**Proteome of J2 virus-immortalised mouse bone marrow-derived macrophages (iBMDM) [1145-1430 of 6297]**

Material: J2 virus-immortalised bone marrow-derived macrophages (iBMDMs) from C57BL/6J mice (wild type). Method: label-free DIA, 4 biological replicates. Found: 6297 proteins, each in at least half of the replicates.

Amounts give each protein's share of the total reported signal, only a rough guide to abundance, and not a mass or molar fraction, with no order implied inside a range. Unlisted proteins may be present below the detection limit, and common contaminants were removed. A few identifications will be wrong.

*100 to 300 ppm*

| gene name | name |
| --- | --- |
| Abcf2 | ATP-binding cassette sub-family F member 2 |
| Aco1 | Cytoplasmic aconitate hydratase |
| Acp6 | Lysophosphatidic acid phosphatase type 6 |
| Acsl4 | Long-chain-fatty-acid--CoA ligase 4 |
| Actl6a | Actin-like protein 6A |
| Afg3l2 | Mitochondrial inner membrane m-AAA protease component AFG3L2 |
| Agps | Alkyldihydroxyacetonephosphate synthase, peroxisomal |
| Aldh16a1 | Aldehyde dehydrogenase family 16 member A1 |
| Anxa6 | Annexin A6 |
| Ap2m1 | AP-2 complex subunit mu |
| Ap3s1 | AP-3 complex subunit sigma-1 |
| Apbb1ip | Amyloid beta A4 precursor protein-binding family B member 1-interacting protein |
| Apoe | Apolipoprotein E |
| Arhgef1 | Rho guanine nucleotide exchange factor 1 |
| Atxn10 | Ataxin-10 |
| Bax | Apoptosis regulator BAX |
| Bcap29 | B-cell receptor-associated protein 29 |
| Bin2 | Bridging integrator 2 |
| Bola1 | BolA-like protein 1 |
| Bpnt1 | 3'(2'),5'-bisphosphate nucleotidase 1 |
| Btk | Tyrosine-protein kinase BTK |
| Cbfb | Core-binding factor subunit beta |
| Ccar1 | Cell division cycle and apoptosis regulator protein 1 |
| Ccdc9 | Coiled-coil domain-containing protein 9 |
| Cdk2 | Cyclin-dependent kinase 2 |
| Cfdp1 | Craniofacial development protein 1 |
| Cisd2 | CDGSH iron-sulfur domain-containing protein 2 |
| Colgalt1 | Procollagen galactosyltransferase 1 |
| Copb1 | Coatomer subunit beta |
| Cops8 | COP9 signalosome complex subunit 8 |
| Copz1 | Coatomer subunit zeta-1 |
| Cstf2 | Cleavage stimulation factor subunit 2 |
| Ddx46 | Probable ATP-dependent RNA helicase DDX46 |
| Ddx47 | Probable ATP-dependent RNA helicase DDX47 |
| Ddx6 | Probable ATP-dependent RNA helicase DDX6 |
| Dnttip2 | Deoxynucleotidyltransferase terminal-interacting protein 2 |
| Eef1e1 | Eukaryotic translation elongation factor 1 epsilon-1 |
| Elob | Elongin-B |
| Elp3 | Elongator complex protein 3 |
| Etfdh | Electron transfer flavoprotein-ubiquinone oxidoreductase, mitochondrial |
| Fam162a | Protein FAM162A |
| Fam50a | Protein FAM50A |
| Gcn1 | Stalled ribosome sensor GCN1 |
| Ghitm | Growth hormone-inducible transmembrane protein |
| Gla | Alpha-galactosidase A |
| Glod4 | Glyoxalase domain-containing protein 4 |
| Gnl3 | Guanine nucleotide-binding protein-like 3 |
| Gtf2f1 | General transcription factor IIF subunit 1 |
| Gtf2i | General transcription factor II-I |
| Hnrnpll | Heterogeneous nuclear ribonucleoprotein L-like |
| Imp4 | U3 small nucleolar ribonucleoprotein protein IMP4 |
| Isoc1 | Isochorismatase domain-containing protein 1 |
| Jpt2 | Jupiter microtubule associated homolog 2 |
| Lrrfip1 | Leucine-rich repeat flightless-interacting protein 1 |
| Lsm6 | U6 snRNA-associated Sm-like protein LSm6 |
| Lyar | Cell growth-regulating nucleolar protein |
| Maoa | Amine oxidase [flavin-containing] A |
| Mcts1 | Malignant T-cell-amplified sequence 1 |
| Me2 | NAD-dependent malic enzyme, mitochondrial |
| Mfap1a/Mfap1b | Microfibrillar-associated protein 1A |
| Mrpl24 | Large ribosomal subunit protein uL24m |
| Mrps16 | Small ribosomal subunit protein bS16m |
| Mrps22 | Small ribosomal subunit protein mS22 |
| Mrps23 | Small ribosomal subunit protein mS23 |
| Mrps27 | Small ribosomal subunit protein mS27 |
| Msto1 | Protein misato homolog 1 |
| Mtx1 | Metaxin-1 |
| Mydgf | Myeloid-derived growth factor |
| Myg1 | MYG1 exonuclease |
| Ncapd2 | Condensin complex subunit 1 |
| Ncbp2 | Nuclear cap-binding protein subunit 2 |
| Ncf2 | Neutrophil cytosol factor 2 |
| Ncstn | Nicastrin |
| Ndrg3 | Protein NDRG3 |
| Ndufs5 | NADH dehydrogenase [ubiquinone] iron-sulfur protein 5 |
| Nfu1 | NFU1 iron-sulfur cluster scaffold homolog, mitochondrial |
| Nherf1 | Na(+)/H(+) exchange regulatory cofactor NHE-RF1 |
| Nop10 | H/ACA ribonucleoprotein complex subunit 3 |
| Nptn | Neuroplastin |
| Numa1 | Nuclear mitotic apparatus protein 1 |
| Pabpn1 | Polyadenylate-binding protein 2 |
| Pfdn6 | Prefoldin subunit 6 |
| Pfkl | ATP-dependent 6-phosphofructokinase, liver type |
| Pfkp | ATP-dependent 6-phosphofructokinase, platelet type |
| Pgp | Glycerol-3-phosphate phosphatase |
| Pgrmc2 | Membrane-associated progesterone receptor component 2 |
| Pin4 | Peptidyl-prolyl cis-trans isomerase NIMA-interacting 4 |
| Plcg2 | 1-phosphatidylinositol 4,5-bisphosphate phosphodiesterase gamma-2 |
| Pmm2 | Phosphomannomutase 2 |
| Pnn | Pinin |
| Polr1c | DNA-directed RNA polymerases I and III subunit RPAC1 |
| Ppm1g | Protein phosphatase 1G |
| Ppp5c | Serine/threonine-protein phosphatase 5 |
| Preb | Guanine nucleotide-exchange factor SEC12 |
| Prpf40a | Pre-mRNA-processing factor 40 homolog A |
| Psip1 | PC4 and SFRS1-interacting protein |
| Psmb10 | Proteasome subunit beta type-10 |
| Psmf1 | Proteasome inhibitor PI31 subunit |
| Ptgr1 | Prostaglandin reductase 1 |
| Ptgr2 | Prostaglandin reductase 2 |
| Ptms | Parathymosin |
| Purb | Transcriptional regulator protein Pur-beta |
| Rab10 | Ras-related protein Rab-10 |
| Rab18 | Ras-related protein Rab-18 |
| Rab8a | Ras-related protein Rab-8A |
| Ranbp2 | E3 SUMO-protein ligase RanBP2 |
| Rassf2 | Ras association domain-containing protein 2 |
| Reep5 | Receptor expression-enhancing protein 5 |
| Rilpl2 | RILP-like protein 2 |
| Rnf114 | E3 ubiquitin-protein ligase RNF114 |
| Sae1 | SUMO-activating enzyme subunit 1 |
| Sec11a | Signal peptidase complex catalytic subunit SEC11A |
| Sf3a2 | Splicing factor 3A subunit 2 |
| Sf3b4 | Splicing factor 3B subunit 4 |
| Slirp | SRA stem-loop-interacting RNA-binding protein, mitochondrial |
| Smarca1/Smarca5 | SWI/SNF-related matrix-associated actin-dependent regulator of chromatin subfamily A member 1 |
| Smarcc1 | SWI/SNF complex subunit SMARCC1 |
| Smc1a | Structural maintenance of chromosomes protein 1A |
| Smc2 | Structural maintenance of chromosomes protein 2 |
| Smc3 | Structural maintenance of chromosomes protein 3 |
| Snap23 | Synaptosomal-associated protein 23 |
| Tapbp | Tapasin |
| Tbcb | Tubulin-folding cofactor B |
| Tm9sf2 | Transmembrane 9 superfamily member 2 |
| Tm9sf4 | Transmembrane 9 superfamily member 4 |
| Tmem33 | Transmembrane protein 33 |
| Ttc1 | Tetratricopeptide repeat protein 1 |
| Ubxn1 | UBX domain-containing protein 1 |
| Uchl3 | Ubiquitin carboxyl-terminal hydrolase isozyme L3 |
| Ufm1 | Ubiquitin-fold modifier 1 |
| Uqcrb | Cytochrome b-c1 complex subunit 7 |
| Usp7 | Ubiquitin carboxyl-terminal hydrolase 7 |
| Utp3 | Something about silencing protein 10 |
| Vac14 | Protein VAC14 homolog |
| Vrk1 | Serine/threonine-protein kinase VRK1 |
| Wdr18 | WD repeat-containing protein 18 |
| Wdr43 | WD repeat-containing protein 43 |
| Zpr1 | Zinc finger protein ZPR1 |

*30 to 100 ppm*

| gene | name |
| --- | --- |
| Acad9 | Complex I assembly factor ACAD9, mitochondrial |
| Acot7 | Cytosolic acyl coenzyme A thioester hydrolase |
| Adk | Adenosine kinase |
| Akap8 | A-kinase anchor protein 8 |
| Akr1b7/Akr1b8 | Aldo-keto reductase family 1 member B7 |
| Akr1c13 | Aldo-keto reductase family 1 member C13 |
| Akr7a2 | Aflatoxin B1 aldehyde reductase member 2 |
| Aldh3b1 | Aldehyde dehydrogenase family 3 member B1 |
| Amdhd2 | N-acetylglucosamine-6-phosphate deacetylase |
| Ap3b1 | AP-3 complex subunit beta-1 |
| Apool | MICOS complex subunit Mic27 |
| Arfgap2 | ADP-ribosylation factor GTPase-activating protein 2 |
| Asph | Aspartyl/asparaginyl beta-hydroxylase |
| Atp2b1 | Plasma membrane calcium-transporting ATPase 1 |
| Atp5pf | ATP synthase peripheral stalk subunit F6, mitochondrial |
| Btf3l4 | Transcription factor BTF3 homolog 4 |
| Ccdc47 | PAT complex subunit CCDC47 |
| Cdk4 | Cyclin-dependent kinase 4 |
| Chmp1a | Charged multivesicular body protein 1a |
| Chmp1b1/Chmp1b2 | Charged multivesicular body protein 1B1 |
| Cks1b | Cyclin-dependent kinases regulatory subunit 1 |
| Clint1 | Clathrin interactor 1 |
| Cops3 | COP9 signalosome complex subunit 3 |
| Cops4 | COP9 signalosome complex subunit 4 |
| Coro7 | Coronin-7 |
| Ctnnd1 | Catenin delta-1 |
| Cyfip2/Cyfip1 | Cytoplasmic FMR1-interacting protein 2 |
| Ddx19a | ATP-dependent RNA helicase DDX19A |
| Dnajb11 | DnaJ homolog subfamily B member 11 |
| Dnajc2 | DnaJ homolog subfamily C member 2 |
| Dnm1l | Dynamin-1-like protein |
| Dock2 | Dedicator of cytokinesis protein 2 |
| Dpp3 | Dipeptidyl peptidase 3 |
| Dusp3 | Dual specificity protein phosphatase 3 |
| Eif1ax | Eukaryotic translation initiation factor 1A, X-chromosomal |
| Elp1 | Elongator complex protein 1 |
| Emc2 | ER membrane protein complex subunit 2 |
| Emc7 | Endoplasmic reticulum membrane protein complex subunit 7 |
| Eno3 | Beta-enolase |
| Eny2 | Transcription and mRNA export factor ENY2 |
| Fam98b | Protein FAM98B |
| Fcer1g | High affinity immunoglobulin epsilon receptor subunit gamma |
| Fip1l1 | Pre-mRNA 3'-end-processing factor FIP1 |
| Gadd45gip1 | Large ribosomal subunit protein mL64 |
| Gatad2b | Transcriptional repressor p66-beta |
| Gga2 | ADP-ribosylation factor-binding protein GGA2 |
| Gnas | Guanine nucleotide-binding protein G(s) subunit alpha isoforms short |
| Gnb1 | Guanine nucleotide-binding protein G(I)/G(S)/G(T) subunit beta-1 |
| Hk1 | Hexokinase-1 |
| Hmgn5 | High mobility group nucleosome-binding domain-containing protein 5 |
| Hpgds | Hematopoietic prostaglandin D synthase |
| Htra2 | Serine protease HTRA2, mitochondrial |
| Iars2 | Isoleucine--tRNA ligase, mitochondrial |
| Ik | Protein Red |
| Inpp5d | Phosphatidylinositol 3,4,5-trisphosphate 5-phosphatase 1 |
| Irf2bp2 | Interferon regulatory factor 2-binding protein 2 |
| Ist1 | IST1 homolog |
| Itga4 | Integrin alpha-4 |
| Kpna2 | Importin subunit alpha-1 |
| Lig1 | DNA ligase 1 |
| Lsm7 | U6 snRNA-associated Sm-like protein LSm7 |
| Lta4h | Leukotriene A-4 hydrolase |
| Manf | Mesencephalic astrocyte-derived neurotrophic factor |
| Map1s | Microtubule-associated protein 1S |
| Marcks | Myristoylated alanine-rich C-kinase substrate |
| Mat2b | Methionine adenosyltransferase 2 subunit beta |
| Mavs | Mitochondrial antiviral-signaling protein |
| Micos13 | MICOS complex subunit MIC13 |
| Mpp1 | 55 kDa erythrocyte membrane protein |
| Mpst | 3-mercaptopyruvate sulfurtransferase |
| Mrpl41 | Large ribosomal subunit protein mL41 |
| Mrpl43 | Large ribosomal subunit protein mL43 |
| Mrps35 | Small ribosomal subunit protein mS35 |
| Mtrex | Exosome RNA helicase MTR4 |
| Myo1e | Unconventional myosin-Ie |
| Myo1f | Unconventional myosin-If |
| Naa11/Naa10 | N-alpha-acetyltransferase 11 |
| Nap1l4 | Nucleosome assembly protein 1-like 4 |
| Ncf4 | Neutrophil cytosol factor 4 |
| Ncoa5 | Nuclear receptor coactivator 5 |
| Ndufa9 | NADH dehydrogenase [ubiquinone] 1 alpha subcomplex subunit 9, mitochondrial |
| Ndufv2 | NADH dehydrogenase [ubiquinone] flavoprotein 2, mitochondrial |
| Nedd8 | Ubiquitin-like protein NEDD8 |
| Nif3l1 | NIF3-like protein 1 |
| Nnt | NAD(P) transhydrogenase, mitochondrial |
| Nob1 | RNA-binding protein NOB1 |
| Nomo1 | BOS complex subunit NOMO1 |
| Nop14 | Nucleolar protein 14 |
| Nrdc | Nardilysin |
| Nt5c2 | Cytosolic purine 5'-nucleotidase |
| Nudcd3 | NudC domain-containing protein 3 |
| Nup214 | Nuclear pore complex protein Nup214 |
| Nup98 | Nuclear pore complex protein Nup98-Nup96 |
| Nxf1 | Nuclear RNA export factor 1 |
| Pdk1 | [Pyruvate dehydrogenase (acetyl-transferring)] kinase isozyme 1, mitochondrial |
| Pdxdc1 | Pyridoxal-dependent decarboxylase domain-containing protein 1 |
| Pld4 | 5'-3' exonuclease PLD4 |
| Plec | Plectin |
| Pnpt1 | Polyribonucleotide nucleotidyltransferase 1, mitochondrial |
| Polr2c | DNA-directed RNA polymerase II subunit RPB3 |
| Ppp1r7 | Protein phosphatase 1 regulatory subunit 7 |
| Prpf3 | U4/U6 small nuclear ribonucleoprotein Prp3 |
| Psmd5 | 26S proteasome non-ATPase regulatory subunit 5 |
| Pspc1 | Paraspeckle component 1 |
| Ptcd3 | Small ribosomal subunit protein mS39 |
| Pwp2 | Periodic tryptophan protein 2 homolog |
| Qki | KH domain-containing RNA-binding protein QKI |
| Rab21 | Ras-related protein Rab-21 |
| Rab2a/Rab2b | Ras-related protein Rab-2A |
| Ranbp3 | Ran-binding protein 3 |
| Raver1 | Ribonucleoprotein PTB-binding 1 |
| Rfc3 | Replication factor C subunit 3 |
| Rpa2 | Replication protein A 32 kDa subunit |
| Rprd1b | Regulation of nuclear pre-mRNA domain-containing protein 1B |
| Rrp1b | Ribosomal RNA processing protein 1 homolog B |
| Rrp9 | U3 small nucleolar RNA-interacting protein 2 |
| Rsl24d1 | Probable ribosome biogenesis protein RLP24 |
| Safb2 | Scaffold attachment factor B2 |
| Sart3 | Spliceosome associated factor 3, U4/U6 recycling protein |
| Sbds | Ribosome maturation protein SBDS |
| Sec23b | Protein transport protein Sec23B |
| Septin9 | Septin-9 |
| Sfxn3 | Sideroflexin-3 |
| Slc25a12 | Electrogenic aspartate/glutamate antiporter SLC25A12, mitochondrial |
| Smchd1 | Structural maintenance of chromosomes flexible hinge domain-containing protein 1 |
| Spns1 | Protein spinster homolog 1 |
| Sqor | Sulfide:quinone oxidoreductase, mitochondrial |
| Sqstm1 | Sequestosome-1 |
| Surf4 | Surfeit locus protein 4 |
| Surf6 | Surfeit locus protein 6 |
| Syngr1 | Synaptogyrin-1 |
| Thumpd1 | THUMP domain-containing protein 1 |
| Top2a | DNA topoisomerase 2-alpha |
| Tor1aip1 | Torsin-1A-interacting protein 1 |
| Trmt2a | tRNA (uracil-5-)-methyltransferase homolog A |
| Trnt1 | CCA tRNA nucleotidyltransferase 1, mitochondrial |
| Tsn | Translin |
| Ube2q1 | Ubiquitin-conjugating enzyme E2 Q1 |
| Uggt1 | UDP-glucose:glycoprotein glucosyltransferase 1 |
| Vasp | Vasodilator-stimulated phosphoprotein |
| Vav1 | Proto-oncogene vav |
| Vcl | Vinculin |
| Vma22 | Vacuolar ATPase assembly protein VMA22 |
| Vps4b | Vacuolar protein sorting-associated protein 4B |
| Wbp2 | WW domain-binding protein 2 |
| Yme1l1 | ATP-dependent zinc metalloprotease YME1L1 |
| Znf326 | DBIRD complex subunit ZNF326 |
| Zranb2 | Zinc finger Ran-binding domain-containing protein 2 |